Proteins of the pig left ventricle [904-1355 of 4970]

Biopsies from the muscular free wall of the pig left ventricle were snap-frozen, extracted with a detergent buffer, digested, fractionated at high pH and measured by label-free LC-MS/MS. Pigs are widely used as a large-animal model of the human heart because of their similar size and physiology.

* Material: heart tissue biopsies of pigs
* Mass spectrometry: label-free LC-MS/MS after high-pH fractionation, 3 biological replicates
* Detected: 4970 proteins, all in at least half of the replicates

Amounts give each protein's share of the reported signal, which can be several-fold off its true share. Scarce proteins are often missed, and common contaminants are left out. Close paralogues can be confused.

gene	description	amount (ppm)
BVES	blood vessel epicardial substance	130
DYNLRB1	dynein, light chain, roadblock-type 1	130
SSB	Sjogren syndrome antigen B (autoantigen La)	130
DDB1	damage-specific DNA binding protein 1, 127kDa	130
GSR	Uncharacterized protein	130
ARPC3	Sus scrofa actin related protein 2/3 complex, subunit 3, 21kDa (ARPC3), mRNA.	130
AP2B1		130
PSAP	Sus scrofa prosaposin (PSAP), mRNA.	130
LARS		130
PARP1	poly (ADP-ribose) polymerase 1	130
ESYT2	extended synaptotagmin-like protein 2	130
DSTN	Sus scrofa destrin (actin depolymerizing factor) (DSTN), mRNA.	130
AARS		130
ENSSSCG00000028430	Uncharacterized protein	130
MMAA	methylmalonic aciduria (cobalamin deficiency) cblA type	130
NDUFAF7	NADH dehydrogenase (ubiquinone) complex I, assembly factor 7	130
NDUFS7	NADH dehydrogenase (ubiquinone) Fe-S protein 7, 20kDa (NADH-coenzyme Q reductase)	130
STMN1	Stathmin	130
DYNC1LI2	dynein, cytoplasmic 1, light intermediate chain 2	130
ACAD10	Uncharacterized protein	130
ENSSSCG00000029828	RAB5B, member RAS oncogene family	130
ENSSSCG00000029857	Uncharacterized protein	130
BPHL	biphenyl hydrolase-like (serine hydrolase)	130
SLK	STE20-like kinase	130
SBDS	Shwachman-Bodian-Diamond syndrome	130
ENSSSCG00000022990	Uncharacterized protein	130
AAK1	AP2 associated kinase 1	130
ENSSSCG00000010001	up-regulated during skeletal muscle growth 5 homolog (mouse)	130
NSF	Sus scrofa N-ethylmaleimide-sensitive factor (NSF), mRNA.	130
MCCC2		130
RAC2	ras-related C3 botulinum toxin substrate 2 (rho family, small GTP binding protein Rac2)	130
TIMM8A	translocase of inner mitochondrial membrane 8 homolog A (yeast)	130
FUNDC2	FUN14 domain-containing protein 2	130
PSPC1	paraspeckle component 1	130
ENSSSCG00000022314	chloride intracellular channel 4	130
PPP2R2A	Sus scrofa protein phosphatase 2, regulatory subunit B, alpha (PPP2R2A), mRNA.	130
CACNA2D1	Sus scrofa calcium channel, voltage-dependent, alpha 2/delta subunit 1 (CACNA2D1), mRNA.	130
B2M	Beta-2-microglobulin	130
BZW1	Sus scrofa basic leucine zipper and W2 domains 1 (BZW1), mRNA.	130
CAMK2G	Sus scrofa calcium/calmodulin-dependent protein kinase II gamma (CAMK2G), mRNA.	130
DAP3	Uncharacterized protein	130
ENSSSCG00000028588	Uncharacterized protein	130
ENSSSCG00000027282	Uncharacterized protein	120
APOA2	apolipoprotein A-II	120
SUOX	Sus scrofa sulfite oxidase (SUOX), nuclear gene encoding mitochondrial protein, mRNA.	120
TUBB2B	tubulin, beta 2B class IIb	120
ARPC2	actin related protein 2/3 complex, subunit 2, 34kDa	120
DHX9		120
GNAI2	Sus scrofa guanine nucleotide binding protein (G protein), alpha inhibiting activity polypeptide 2 (GNAI2), mRNA.	120
PRDX4	peroxiredoxin 4	120
SERPIND1	serpin peptidase inhibitor, clade D (heparin cofactor), member 1	120
PSMD7	proteasome (prosome, macropain) 26S subunit, non-ATPase, 7	120
CSNK2A1		120
ENSSSCG00000005042	Uncharacterized protein	120
DYNC1I2	dynein, cytoplasmic 1, intermediate chain 2	120
EIF1	eukaryotic translation initiation factor 1	120
ENSSSCG00000016748	calcium/calmodulin-dependent protein kinase II beta	120
SYNE2	spectrin repeat containing, nuclear envelope 2	120
ENSSSCG00000029041	Uncharacterized protein	120
ENSSSCG00000003701	small nuclear ribonucleoprotein D1 polypeptide 16kDa	120
SERPINF1	serpin peptidase inhibitor, clade F (alpha-2 antiplasmin, pigment epithelium derived factor), member 1	120
TIMM9	translocase of inner mitochondrial membrane 9 homolog (yeast)	120
ENSSSCG00000015826	proline synthetase co-transcribed homolog (bacterial)	120
PITRM1	pitrilysin metallopeptidase 1	120
ENSSSCG00000011661	mitochondrial ribosomal protein S22	120
ARPC1A	actin related protein 2/3 complex, subunit 1A, 41kDa	120
ENSSSCG00000029613	synemin, intermediate filament protein	120
RPL36	ribosomal protein L36	120
MYL9	Sus scrofa myosin, light chain 9, regulatory (MYL9), mRNA.	120
ENSSSCG00000011764	NADH dehydrogenase (ubiquinone) 1 beta subcomplex, 5, 16kDa	120
PPP2CB	Serine/threonine-protein phosphatase	120
ENSSSCG00000017168	septin 9	120
ZO1	Uncharacterized protein	120
ANK2	ankyrin 2, neuronal	120
SEC31A	SEC31 homolog A (S. cerevisiae)	120
ETHE1		120
ENSSSCG00000007132	Uncharacterized protein	120
ENSSSCG00000029684	Uncharacterized protein	120
CLUH	clustered mitochondria (cluA/CLU1) homolog	120
ENSSSCG00000002449	NADH dehydrogenase (ubiquinone) 1 beta subcomplex, 1, 7kDa	120
GNAS	Sus scrofa GNAS complex locus (GNAS), transcript variant 4, mRNA.	120
ATP6V1A	ATPase, H+ transporting, lysosomal 70kDa, V1 subunit A	120
PACSIN2	protein kinase C and casein kinase substrate in neurons 2	120
ENSSSCG00000016488	single-stranded DNA binding protein 1, mitochondrial	120
HPRT1	hypoxanthine-guanine phosphoribosyltransferase	120
TRIP10	Uncharacterized protein	120
EIF3J	eukaryotic translation initiation factor 3, subunit J	120
RBMX	RNA binding motif protein, X-linked	120
LIMCH1		120
SORBS2	Sorbin and SH3 domain-containing protein 2 Sorbin	120
ENSSSCG00000022789	Uncharacterized protein	120
IGHA	Uncharacterized protein	120
PCCA	Uncharacterized protein	120
PPP5C	protein phosphatase 5, catalytic subunit	110
TKFC	Bifunctional ATP-dependent dihydroxyacetone kinase/FAD-AMP lyase (cyclizing) ATP-dependent dihydroxyacetone kinase FAD-AMP lyase (cyclizing)	110
TACO1	translational activator of mitochondrially encoded cytochrome c oxidase I	110
ADSL	Sus scrofa adenylosuccinate lyase (ADSL), mRNA.	110
MRPS31	mitochondrial ribosomal protein S31	110
NUCB1	nucleobindin 1	110
PABPC1	poly(A) binding protein, cytoplasmic 1	110
ENSSSCG00000006229	Uncharacterized protein	110
PTGES3	prostaglandin E synthase 3 (cytosolic)	110
BZW2	basic leucine zipper and W2 domains 2	110
RPS23		110
ENSSSCG00000025107	coiled-coil domain containing 58	110
NUDC	nudC nuclear distribution protein	110
OBSL1		110
FXR2	fragile X mental retardation, autosomal homolog 2	110
ENSSSCG00000002036	Proteasome subunit beta type	110
ENSSSCG00000009804	Uncharacterized protein	110
SND1	staphylococcal nuclease and tudor domain containing 1	110
ENSSSCG00000021154	Uncharacterized protein	110
ART3	ADP-ribosyltransferase 3	110
RRAS	related RAS viral (r-ras) oncogene homolog	110
WARS	Uncharacterized protein	110
SGCA	sarcoglycan, alpha (50kDa dystrophin-associated glycoprotein)	110
MFN2	mitofusin 2	110
TACC2	transforming, acidic coiled-coil containing protein 2	110
ENSSSCG00000030669	Uncharacterized protein	110
SAR1A	Sus scrofa SAR1 homolog A (S. cerevisiae) (SAR1A), mRNA.	110
DBNL	drebrin-like	110
MCAM	melanoma cell adhesion molecule	110
HDLBP	high density lipoprotein binding protein	110
ENSSSCG00000000266	prefoldin subunit 5	110
ABCE1	ATP-binding cassette, sub-family E (OABP), member 1	110
STRAP	serine/threonine kinase receptor associated protein	110
PRKCSH	protein kinase C substrate 80K-H	110
PGRMC2	Sus scrofa progesterone receptor membrane component 2 (PGRMC2), mRNA.	110
CUL5	cullin 5	110
HNRNPR	heterogeneous nuclear ribonucleoprotein R	110
UACA	uveal autoantigen with coiled-coil domains and ankyrin repeats	110
CSDE1	cold shock domain containing E1, RNA-binding	110
HDHD2	Uncharacterized protein	110
PRDX5	peroxiredoxin 5	110
VAT1	vesicle amine transport 1	110
TIMM50	translocase of inner mitochondrial membrane 50 homolog (S. cerevisiae)	110
ENSSSCG00000026764	phosphoglycerate mutase family member 5	110
BAG2	Uncharacterized protein	110
GLRX3	glutaredoxin 3	110
RPL23	Sus scrofa ribosomal protein L23 (RPL23), mRNA.	110
MAP7D1	Uncharacterized protein	110
ADI1	acireductone dioxygenase 1	110
COPS3	COP9 signalosome subunit 3	110
NDUFS4	NADH dehydrogenase (ubiquinone) Fe-S protein 4, 18kDa (NADH-coenzyme Q reductase)	110
KNG1	kininogen 1	110
SUN2	Sad1 and UNC84 domain containing 2	110
ENSSSCG00000011351	translation machinery associated 7 homolog (S. cerevisiae)	100
IQGAP1	Uncharacterized protein	100
POLR2A	polymerase (RNA) II (DNA directed) polypeptide A, 220kDa	100
NCAM1	neural cell adhesion molecule 1	100
COX17	Cytochrome c oxidase copper chaperone	100
PLIN3	perilipin 3	100
ENSSSCG00000029126	Uncharacterized protein	100
ENSSSCG00000028968	ras-related C3 botulinum toxin substrate 1 (rho family, small GTP binding protein Rac1)	100
RANBP2	RAN binding protein 2	100
ADSSL1	adenylosuccinate synthase like 1	100
HMGN2	Sus scrofa high mobility group nucleosomal binding domain 2 (HMGN2), transcript variant 1, mRNA.	100
FBLN5	fibulin 5	100
RPL34	Large ribosomal subunit protein eL34	100
GLRX5	glutaredoxin 5	100
ENSSSCG00000016048	chromosome 2 open reading frame 88	100
CCAR2	cell cycle and apoptosis regulator 2	100
ENSSSCG00000007743	coiled-coil-helix-coiled-coil-helix domain containing 2	100
MTCH2	mitochondrial carrier 2	100
SMC1A		100
NRDC	nardilysin (N-arginine dibasic convertase)	100
ENSSSCG00000029646	Uncharacterized protein	100
EIF4G2	eukaryotic translation initiation factor 4 gamma, 2	100
RPS24	40S ribosomal protein S24	100
VBP1	von Hippel-Lindau binding protein 1	100
XPNPEP1	X-prolyl aminopeptidase (aminopeptidase P) 1, soluble	100
ENSSSCG00000027673	Uncharacterized protein	100
DDO	D-aspartate oxidase	100
EIF3H	eukaryotic translation initiation factor 3, subunit H	100
GPD1	glycerol-3-phosphate dehydrogenase 1 (soluble)	99
CAND2	Uncharacterized protein	99
G3BP1	GTPase activating protein (SH3 domain) binding protein 1	99
VPS36	vacuolar protein sorting 36 homolog (S. cerevisiae)	99
ENSSSCG00000027020	Uncharacterized protein	99
VWA8	Uncharacterized protein	99
DYNLL2	dynein, light chain, LC8-type 2	99
SNX2	sorting nexin 2	99
BRD2	Sus scrofa bromodomain containing 2 (BRD2), mRNA.	99
CLTB	clathrin, light chain B	99
HK2	Sus scrofa hexokinase 2 (HK2), mRNA.	98
PSMD14	proteasome (prosome, macropain) 26S subunit, non-ATPase, 14	98
PLAA	phospholipase A2-activating protein	98
PSMB6	Sus scrofa proteasome (prosome, macropain) subunit, beta type, 6 (PSMB6), mRNA.	98
ANK1	ankyrin 1, erythrocytic	98
CORO1C		98
ME2	malic enzyme 2, NAD(+)-dependent, mitochondrial	98
ENSSSCG00000027402	Uncharacterized protein	98
RDH14	retinol dehydrogenase 14 (all-trans/9-cis/11-cis)	98
ENSSSCG00000022132	SUB1 homolog (S. cerevisiae)	98
RPL29	Large ribosomal subunit protein eL29	98
COPS5	Sus scrofa COP9 constitutive photomorphogenic homolog subunit 5 (Arabidopsis) (COPS5), mRNA.	98
ASRGL1	asparaginase like 1	98
ENSSSCG00000007947	Uncharacterized protein	98
ERP44	endoplasmic reticulum protein 44	97
VPS26B	acyl-CoA dehydrogenase family, member 8	97
PCYOX1	prenylcysteine oxidase 1	97
DDAH1	dimethylarginine dimethylaminohydrolase 1	97
TTLL12	Uncharacterized protein	97
MYL12A	myosin, light chain 12B, regulatory	96
NDUFB7	NADH dehydrogenase (ubiquinone) 1 beta subcomplex, 7, 18kDa	96
HYI	hydroxypyruvate isomerase (putative)	96
ENSSSCG00000011637	Uncharacterized protein	96
LIMS1		96
ENSSSCG00000023157	hydroxyacylglutathione hydrolase	96
GAA		96
GSPT1	G1 to S phase transition 1	96
ENSSSCG00000021391	Gamma-synuclein	96
ATP6V1B2	Uncharacterized protein	96
SRSF1	Sus scrofa serine/arginine-rich splicing factor 1 (SRSF1), mRNA.	96
ENSSSCG00000024416	myosin, heavy chain 13, skeletal muscle	95
DST	dystonin	95
FILIP1	filamin A interacting protein 1	95
PDK1	pyruvate dehydrogenase kinase, isozyme 1	94
PPP1R12B	protein phosphatase 1, regulatory subunit 12B	94
CNN1	Sus scrofa calponin 1, basic, smooth muscle (CNN1), mRNA.	94
PAM	peptidylglycine alpha-amidating monooxygenase	94
LIN7C	lin-7 homolog C (C. elegans)	94
ENSSSCG00000017210	mitochondrial ribosomal protein S7	94
TXNL1	thioredoxin-like 1	94
FLNB	filamin B, beta	94
PDXK	pyridoxal (pyridoxine, vitamin B6) kinase	93
PSMD6	Uncharacterized protein	93
UBQLN1	ubiquilin 1	93
EPHX2	epoxide hydrolase 2, cytoplasmic	93
RAB7A	RAB7A, member RAS oncogene family	93
ATP2B4	Uncharacterized protein	92
PGM3	Phosphoacetylglucosamine mutase	92
ENSSSCG00000013082		92
ENSSSCG00000009441	SGT1, suppressor of G2 allele of SKP1 (S. cerevisiae)	92
PFDN6	Sus scrofa prefoldin subunit 6 (PFDN6), transcript variant 2, mRNA.	92
ENSSSCG00000016100	NADH dehydrogenase (ubiquinone) 1 beta subcomplex, 3, 12kDa	91
COPS7A		91
ENSSSCG00000025146	heparan sulfate proteoglycan 2	91
ACTN1	Uncharacterized protein	91
PCNA	proliferating cell nuclear antigen	91
ENSSSCG00000029912	Uncharacterized protein	91
MRPL15	mitochondrial ribosomal protein L15	90
ENSSSCG00000022365	pyrophosphatase (inorganic) 2	90
ARHGDIB	Rho GDP dissociation inhibitor (GDI) beta	90
RHOA	ras homolog family member A	90
NEK7	NIMA-related kinase 7	90
ENSSSCG00000016323	COP9 signalosome subunit 8	90
DHRS7C	dehydrogenase/reductase (SDR family) member 7C	89
MBF1	Multiprotein bridging factor 1	89
ENSSSCG00000002721	Uncharacterized protein	89
ENSSSCG00000008982	FAM47E-STBD1 readthrough	89
ENSSSCG00000006536	pre-B-cell leukemia homeobox interacting protein 1	89
VCAN	Sus scrofa versican (VCAN), mRNA.	89
SRSF4	Sus scrofa serine/arginine-rich splicing factor 4 (SRSF4), mRNA.	89
PPID	peptidylprolyl isomerase D	89
ENSSSCG00000023561	abhydrolase domain containing 10	89
DSG2	desmoglein 2	89
PTBP1	polypyrimidine tract binding protein 1	89
ENSSSCG00000016226	Uncharacterized protein	89
DNAJB4	DnaJ (Hsp40) homolog, subfamily B, member 4	88
CRYBG3	Uncharacterized protein	88
HAPLN3	hyaluronan and proteoglycan link protein 3	88
RTCA	RNA 3-terminal phosphate cyclase	88
HARS	histidyl-tRNA synthetase	88
SLC9A3R2	solute carrier family 9, subfamily A (NHE3, cation proton antiporter 3), member 3 regulator 2	88
MAPRE2	microtubule-associated protein, RP/EB family, member 2	87
AP2M1	adaptor-related protein complex 2, mu 1 subunit	87
TIPRL	TOR signaling pathway regulator	87
DLG1	Uncharacterized protein	87
ENSSSCG00000005017	ATP synthase, H+ transporting, mitochondrial Fo complex, subunit s (factor B)	87
MYBBP1A	MYB binding protein (P160) 1a	87
CLYBL	citrate lyase beta like	87
MRPS26	mitochondrial ribosomal protein S26	87
MAPK1	mitogen-activated protein kinase 1	87
PECAM1	Sus scrofa platelet/endothelial cell adhesion molecule (PECAM1), mRNA.	86
DNAJC19	DnaJ (Hsp40) homolog, subfamily C, member 19	86
MYH14		86
LMW-PTP	Uncharacterized protein	86
FYCO1	Sus scrofa FYVE and coiled-coil domain containing 1 (FYCO1), mRNA.	85
MTDH	metadherin	85
UGGT1	Uncharacterized protein	85
APEX1	APEX nuclease (multifunctional DNA repair enzyme) 1	85
THY1	Sus scrofa Thy-1 cell surface antigen (THY1), mRNA.	85
PEA15	phosphoprotein enriched in astrocytes 15	85
SH3GLB1	Sus scrofa SH3-domain GRB2-like endophilin B1 (SH3GLB1), mRNA.	84
SEC23A	Uncharacterized protein	84
TLN2	Uncharacterized protein	84
EIF5B	eukaryotic translation initiation factor 5B	84
PIN1	Sus scrofa peptidylprolyl cis/trans isomerase, NIMA-interacting 1 (PIN1), mRNA.	84
MGLL	Sus scrofa monoglyceride lipase (MGLL), mRNA.	84
ENSSSCG00000025668	Uncharacterized protein	84
ENSSSCG00000023792	small nuclear ribonucleoprotein 70kDa (U1)	84
ENSSSCG00000005302	stomatin (EPB72)-like 2	83
HOMER1	homer homolog 1 (Drosophila)	83
CAVIN3	protein kinase C, delta binding protein	83
ENSSSCG00000002547	Uncharacterized protein	83
HAGH	Uncharacterized protein	83
MSRB3	methionine sulfoxide reductase B3	83
MAPRE1	Sus scrofa microtubule-associated protein, RP/EB family, member 1 (MAPRE1), mRNA.	83
COQ10A	Uncharacterized protein	83
AKR7A2		83
ENSSSCG00000004557	Peptidyl-prolyl cis-trans isomerase	83
ENSSSCG00000023257	PDGFA associated protein 1	83
SVIL	supervillin	83
STARD7	StAR-related lipid transfer (START) domain containing 7	82
NAP1L1	nucleosome assembly protein 1-like 1	82
PSMA8	proteasome (prosome, macropain) subunit, alpha type, 8	82
GALM	Sus scrofa galactose mutarotase (aldose 1-epimerase) (GALM), mRNA.	82
LMAN1	lectin, mannose-binding, 1	82
SNX3	sorting nexin 3	82
ENSSSCG00000021632	VAMP (vesicle-associated membrane protein)-associated protein A, 33kDa	82
DDX6	DEAD (Asp-Glu-Ala-Asp) box helicase 6	82
GOLGA4	golgin A4	81
PSMD13	proteasome (prosome, macropain) 26S subunit, non-ATPase, 13	81
NAA15	N(alpha)-acetyltransferase 15, NatA auxiliary subunit	81
MRPS35	mitochondrial ribosomal protein S35	81
SNCG	Uncharacterized protein	81
ENSSSCG00000029007	Uncharacterized protein	81
UCHL3	ubiquitin carboxyl-terminal esterase L3 (ubiquitin thiolesterase)	81
ENSSSCG00000011077	methionine sulfoxide reductase B2	81
POLDIP2	polymerase (DNA-directed), delta interacting protein 2	81
EIF2S2	Uncharacterized protein	81
HNRNPUL2		81
USP14		81
PRPS1		81
ENSSSCG00000006079	heat-responsive protein 12	81
SLC16A1	Sus scrofa solute carrier family 16, member 1 (monocarboxylic acid transporter 1) (SLC16A1), mRNA.	80
PRMT5	Sus scrofa protein arginine methyltransferase 5 (PRMT5), mRNA.	80
PREP	Prolyl endopeptidase	80
CFH	Sus scrofa complement factor H (CFH), nuclear gene encoding mitochondrial protein, mRNA.	80
FETUB	fetuin B	80
SRSF7	serine/arginine-rich splicing factor 7	80
APOE	apolipoprotein E	80
ENSSSCG00000021961	translocase of outer mitochondrial membrane 70 homolog A (S. cerevisiae)	80
SNX12	sorting nexin 12	80
LCP1	lymphocyte cytosolic protein 1 (L-plastin)	80
ENSSSCG00000007307	Sus scrofa nitrogen fixation 1-like protein (LOC100156145), mRNA.	80
PAFAH1B2	platelet-activating factor acetylhydrolase 1b, catalytic subunit 2 (30kDa)	80
UTRN	Uncharacterized protein	80
ENSSSCG00000028656		80
LNPK		79
ENSSSCG00000003793	leucine rich repeat containing 7	79
DYNC1LI1	dynein, cytoplasmic 1, light intermediate chain 1	79
GLG1	golgi glycoprotein 1	79
TAX1BP3		79
CLPX	caseinolytic mitochondrial matrix peptidase chaperone subunit	79
ENSSSCG00000023611	tenascin XB	79
HNRNPF		79
HSD17B14	hydroxysteroid (17-beta) dehydrogenase 14	79
NDUFAF4	NADH dehydrogenase (ubiquinone) complex I, assembly factor 4	79
SEC22B	Uncharacterized protein	78
MAT2A	Sus scrofa methionine adenosyltransferase II, alpha (MAT2A), mRNA.	78
ACAD9	acyl-CoA dehydrogenase family, member 9	78
ARF1	Sus scrofa ADP-ribosylation factor 1 (ARF1), mRNA.	78
AMACR	alpha-methylacyl-CoA racemase	78
MESD	mesoderm development candidate 2	78
CAPRIN1	cell cycle associated protein 1	78
ANXA4	Sus scrofa annexin A4 (ANXA4), mRNA.	78
RNF114	RING finger protein 114	78
UFL1	Sus scrofa E3 UFM1-protein ligase 1 (LOC100153617), mRNA.	78
DDT	D-dopachrome tautomerase	78
DIABLO	Sus scrofa diablo, IAP-binding mitochondrial protein (DIABLO), nuclear gene encoding mitochondrial protein, mRNA.	77
PPP1R3A	protein phosphatase 1, regulatory subunit 3A	77
SQRDL	Sus scrofa sulfide quinone reductase-like (yeast) (SQRDL), nuclear gene encoding mitochondrial protein, mRNA.	77
BTF3	basic transcription factor 3	77
TIMM8B	translocase of inner mitochondrial membrane 8 homolog B (yeast)	77
EIF3D	eukaryotic translation initiation factor 3, subunit D	77
CNN3	Uncharacterized protein	77
SRRM2	serine/arginine repetitive matrix 2	77
CRYZ	Sus scrofa crystallin, zeta (quinone reductase) (LOC733653), mRNA.	77
FHOD3	formin homology 2 domain containing 3	76
ENSSSCG00000016002	coiled-coil domain containing 141	76
PGLS	6-phosphogluconolactonase	76
SUPT5H	suppressor of Ty 5 homolog (S. cerevisiae)	76
EIF3G	eukaryotic translation initiation factor 3, subunit G	76
NPEPL1	Sus scrofa aminopeptidase-like 1 (NPEPL1), mRNA.	76
ELAVL1	Sus scrofa ELAV (embryonic lethal, abnormal vision, Drosophila)-like 1 (Hu antigen R) (ELAVL1), mRNA.	75
NUDT9	nudix (nucleoside diphosphate linked moiety X)-type motif 9	75
YARS	tyrosyl-tRNA synthetase	75
OAS1	2-5-oligoadenylate synthetase 1, 40/46kDa	75
SLC25A20	solute carrier family 25 (carnitine/acylcarnitine translocase), member 20	75
ENSSSCG00000002956	proteasome (prosome, macropain) 26S subunit, non-ATPase, 8	75
GRB2	Sus scrofa growth factor receptor-bound protein 2 (GRB2), mRNA.	75
NAPA	N-ethylmaleimide-sensitive factor attachment protein, alpha	75
HSPA12B	Uncharacterized protein	75
LMCD1	Sus scrofa LIM and cysteine-rich domains 1 (LMCD1), mRNA.	74
DPY30	dpy-30 homolog (C. elegans)	74
ERC1	Uncharacterized protein	74
PXDN	Uncharacterized protein	74
OGN	Uncharacterized protein	74
ENSSSCG00000002382	transmembrane emp24-like trafficking protein 10 (yeast)	74
ENSSSCG00000004872	Uncharacterized protein	74
PDLIM3	PDZ and LIM domain protein 3	74
PRKAA2	5-AMP-activated protein kinase catalytic subunit alpha-2	74
HOGA1	4-hydroxy-2-oxoglutarate aldolase 1	73
ENSSSCG00000022836	Uncharacterized protein	73
NADK2	NAD kinase 2, mitochondrial	73
TBRG4	Sus scrofa cell cycle progression 2 protein (CPR2), mRNA.	73
ENSSSCG00000026805	Uncharacterized protein	73
RAB2A	Uncharacterized protein	73
GOLGB1	golgin B1	73
RAB3GAP1	RAB3 GTPase activating protein subunit 1 (catalytic)	73
MYL1	myosin light chain 1/3, skeletal muscle isoform	73
ILVBL	ilvB (bacterial acetolactate synthase)-like	72
OSBP	oxysterol binding protein	72
ENSSSCG00000014031	heterogeneous nuclear ribonucleoprotein A/B	72
COASY	Sus scrofa CoA synthase (COASY), nuclear gene encoding mitochondrial protein, mRNA.	72
PGM2	Uncharacterized protein	72
ENSSSCG00000013036	FK506 binding protein 2, 13kDa	72
ENSSSCG00000028655	RAB18, member RAS oncogene family	72
ENSSSCG00000030422	prefoldin subunit 1	72
ENSSSCG00000012166	spermine synthase	72
DNAJA3	DnaJ (Hsp40) homolog, subfamily A, member 3	72
AFM	afamin	71
RPS26	40S ribosomal protein S26	71
SARNP	SAP domain containing ribonucleoprotein	71
ENSSSCG00000024244	Uncharacterized protein	71
RAB6A		71
MTRF1L	mitochondrial translational release factor 1-like	70
DHRS7	dehydrogenase/reductase (SDR family) member 7	70
S100A9	Sus scrofa S100 calcium binding protein A9 (S100A9), mRNA.	70
IPO5	importin 5	70
ENSSSCG00000029317	Uncharacterized protein	70
KCTD12	potassium channel tetramerization domain containing 12	70
NANS	N-acetylneuraminic acid synthase	70
ENSSSCG00000028494	protein kinase, cAMP-dependent, catalytic, beta	70
PDIA2	protein disulfide isomerase family A, member 2	70
INPPL1	inositol polyphosphate phosphatase-like 1	70
IGBP1	immunoglobulin (CD79A) binding protein 1	70
ENSSSCG00000011830	Uncharacterized protein	70
LAMTOR1	late endosomal/lysosomal adaptor, MAPK and MTOR activator 1	70
SRSF2	serine/arginine-rich splicing factor 2	70
JPH1	junctophilin 1	69
CHP1	calcineurin-like EF-hand protein 1	69
PANK4	pantothenate kinase 4	69
ARHGAP1	Rho GTPase activating protein 1	69
SF3A1	Splicing factor 3A subunit 1	69
MRPS34	mitochondrial ribosomal protein S34	69
MRPL11	mitochondrial ribosomal protein L11	69
VLDLR	Sus scrofa very low density lipoprotein receptor (VLDLR), mRNA.	69
USP7	ubiquitin specific peptidase 7 (herpes virus-associated)	69
RAB14	RAB14, member RAS oncogene family	69
ATIC	Sus scrofa 5-aminoimidazole-4-carboxamide ribonucleotide formyltransferase/IMP cyclohydrolase (ATIC), mRNA.	69
MRPL38	mitochondrial ribosomal protein L38	69
OTUB1	Sus scrofa OTU domain, ubiquitin aldehyde binding 1 (OTUB1), mRNA.	69
GSK3B	Sus scrofa glycogen synthase kinase 3 beta (GSK3B), mRNA.	69
APIP	APAF1 interacting protein	68
LMAN2	lectin, mannose-binding 2	68
FUS		68
SDR39U1	short chain dehydrogenase/reductase family 39U, member 1	68
PFN2	profilin 2	68
SRRT	serrate, RNA effector molecule	68